== ndhH (NAD(P)H-quinone oxidoreductase subunit H, chloroplastic) in Arabidopsis thaliana ==

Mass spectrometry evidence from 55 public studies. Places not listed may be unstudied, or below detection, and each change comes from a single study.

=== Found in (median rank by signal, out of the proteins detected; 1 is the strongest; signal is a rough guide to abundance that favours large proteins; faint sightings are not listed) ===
- rosette	rank 560 of 3100 (4 studies, 200 to 1100)
- leaf epidermis	rank 660 of 3700 (1 study)
- shoot	rank 760 of 4400 (5 studies, 370 to 1300)
- leaf epidermis (Arabidopsis thaliana with Fusarium graminearum)	rank 690 of 3600 (1 study)
- seedling	rank 940 of 4300 (13 studies, middle half 600 to 1400)
- leaf	rank 800 of 2600 (12 studies, middle half 600 to 970)
- whole plant	rank 1200 of 4600 (5 studies, 620 to 3800)
- seedling (Arabidopsis thaliana with Actinacidiphila cocklensis)	rank 900 of 2400 (1 study)
- seedling (Arabidopsis thaliana with Actinacidiphila bryophytorum)	rank 950 of 2400 (1 study)

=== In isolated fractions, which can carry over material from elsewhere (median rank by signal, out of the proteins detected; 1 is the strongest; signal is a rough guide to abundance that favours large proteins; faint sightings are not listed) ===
- thylakoid, stroma lamellae	rank 49 of 410 (1 study)
- shoot, thylakoids	rank 140 of 2600 (1 study)
- leaf, chloroplasts	rank 120 of 1400 (1 study)
- leaf, thylakoid membranes	rank 130 of 1100 (3 studies, 110 to 220)
- thylakoid, grana	rank 61 of 240 (1 study)
- chloroplasts	rank 320 of 3700 (1 study)
- leaf, membranes	rank 320 of 1500 (1 study)
- leaf, cell wall	rank 660 of 2300 (1 study)

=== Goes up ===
- whole seedlings of Arabidopsis thaliana Col-0 grown 3 days in the dark | 24 h white light vs 0 h (etiolated) | 5.3× (n=3)
- whole seedlings of Arabidopsis thaliana Col-0 grown 3 days in the dark | 48 h white light vs 0 h (etiolated) | 11× (n=3)
- whole seedlings of Arabidopsis thaliana Col-0 grown 3 days in the dark | 72 h white light vs 0 h (etiolated) | 23× (n=3)
- whole seedlings of Arabidopsis thaliana Col-0 grown 3 days in the dark | 96 h white light vs 0 h (etiolated) | 17× (n=3)

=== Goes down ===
- rosette leaves of hydroponically grown Arabidopsis thaliana Col-0 plants | iron deficiency vs control | 2.1× (n=4)
- rosette leaves of hydroponically grown Arabidopsis thaliana Col-0 plants | simultaneous copper and iron deficiency vs control | 1.8× (n=4)
- leaves of Arabidopsis thaliana | amiNAA10 knockdown vs wild type | 1.5× (n=3)
- seedlings of Arabidopsis thaliana Col-0 | gun1-101 clpc1 double mutant (20 days) vs wild type (11 days) | 3× (n=3)
- 3-day-old Arabidopsis thaliana seedlings | bpg2-2 mutant vs wild type | 11× (n=3)
- 3-day-old Arabidopsis thaliana seedlings | heterozygous uS10c deletion vs wild type | 1.6× (n=3)
- seedlings of Arabidopsis thaliana Col-0 | 150 mM NaCl for 2 days vs untreated, in Col-0 | 2.9× (n=3)
- 6-day-old Arabidopsis thaliana Col-0 seedlings | lincomycin vs untreated, in Col-0 | quantified only in Col-0 control (n=3)
- 6-day-old Arabidopsis thaliana gun1-102 mutant seedlings | lincomycin vs untreated, in gun1-102 mutant | quantified only in gun1 control (n=3)
- whole Arabidopsis thaliana plants | var1-1 mutant vs wild type, under cold stress at 12 °C | quantified only in WT cold (n=3)
- shoots of 14-day-old Arabidopsis thaliana seedlings grown on MS Gelzan plates | proUBQ10::sfGFP-MfnG (OMY-producing) vs wild type | 1.9× (n=3)
- Arabidopsis thaliana Col-0 plants | nitrogen starvation vs control with nitrogen | 2.1× (n=4)
- Arabidopsis thaliana plants | nitrogen starvation vs control with nitrogen, in atg5 knockout | 10× (n=4)
- Arabidopsis thaliana plants | nitrogen starvation vs control with nitrogen, in atg7 knockout | 6.4× (n=4)
- Arabidopsis thaliana plants | nitrogen starvation vs control with nitrogen, in atg8 nine-gene mutant | 4.1× (n=4)

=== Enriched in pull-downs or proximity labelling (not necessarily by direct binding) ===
- streptavidin-enriched biotinylated proteins from aerial parts of estradiol-induced transgenic Arabidopsis thaliana plants | MKK2-TurboID pull-down vs TurboID alone | quantified only in MKK2-TurboID (n=3)
- GFP-trap pull-downs from rosette leaves of Arabidopsis thaliana 6 h after Pf0-1 avrRps4 infiltration | YFP-PAD4 pull-down vs YFP alone | 16× (n=4)
- GFP-trap pull-downs from rosette leaves of Arabidopsis thaliana 6 h after Pf0-1 avrRps4 infiltration | SAG101-YFP pull-down vs YFP alone | 8.6× (n=4)
- streptavidin pull-downs of biotinylated proteins from leaves of Arabidopsis thaliana plants | Tic22-TurboID vs no TurboID, Col-0, high light | 5× (n=3)
- anti-GFP pull-downs from leaves of adult Arabidopsis thaliana plants inoculated with Pseudomonas syringae pv. tomato DC3000 (HopZ1a) | YFP-RH3 pull-down vs untransformed control, Pst DC3000 (HopZ1a) inoculated | 2.9× (n=3)
- anti-GFP pull-downs from three-week-old Arabidopsis thaliana plants | SWP73B-YFP pull-down vs YFP-only control | 4.2× (n=6)
- anti-GFP pull-downs from three-week-old Arabidopsis thaliana plants | SWP73A-YFP pull-down vs YFP-only control | 4.9× (n=6)
- anti-GFP pull-downs from three-week-old Arabidopsis thaliana plants | SWI3D-YFP pull-down vs YFP-only control | 3.2× (n=3)
- anti-GFP pull-downs from 3-week-old Arabidopsis thaliana plants | AtMC3-GFP pull-down vs wild-type (no GFP) pull-down, both well-watered | 5.2× (n=4)
- anti-GFP pull-downs from 3-week-old Arabidopsis thaliana plants | AtMC3-GFP pull-down vs wild-type (no GFP) pull-down, both after water withdrawal for 5 days | 6.7× (n=4)